# LOC100811326 Isocitrate dehydrogenase in Glycine max

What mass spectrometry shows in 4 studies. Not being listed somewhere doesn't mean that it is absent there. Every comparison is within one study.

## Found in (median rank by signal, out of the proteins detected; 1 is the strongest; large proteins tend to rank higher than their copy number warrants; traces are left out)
- leaf — no. 740 of 1400 (2 studies, 540 to 930)
- tofu — no. 790 of 1300 (1 study)
- root — no. 3400 of 5500 (1 study)